Caenorhabditis elegans rad-8 Reticulon-4-interacting protein 1, mitochondrial

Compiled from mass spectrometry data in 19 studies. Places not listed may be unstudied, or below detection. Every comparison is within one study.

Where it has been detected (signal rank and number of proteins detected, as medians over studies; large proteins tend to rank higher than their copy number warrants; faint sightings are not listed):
  dauer larva  #1500 of 3100 (1 study)
  L4 larva  #2300 of 6000 (1 study)
  whole body  #2500 of 5200 (5 studies, 2000 to 2700)
  young adult  #2500 of 5200 (2 studies, 2300 to 2700)
  whole animal  #2500 of 5000 (3 studies, 2200 to 2700)
  whole organism  #2600 of 4500 (5 studies, 1400 to 3100)

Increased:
  single whole adult Caenorhabditis elegans worms; adult day 10 vs adult day 1: 1.6x (n=10)
  single whole adult Caenorhabditis elegans worms; adult day 5 vs adult day 1: 2x (n=11)
  insoluble fraction of lysate from non-synchronized hsp-17 deletion Caenorhabditis elegans heated at 37 °C; added Sip1 vs no added chaperone: 2.9x (n=4)

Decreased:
  whole daf-2(e1370) mutant Caenorhabditis elegans larvae; L3 larvae (exiting dauer) vs dauer larvae: 7.6x (n=3)
  insoluble protein aggregates from Caenorhabditis elegans; day 6 vs day 0, wild type: 1.6x (n=3)

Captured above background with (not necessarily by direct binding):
  GFP-Trap pull-downs from Caenorhabditis elegans; GCN-1 pull-down vs N2 control: quantified only in GCN-1 IP (n=3)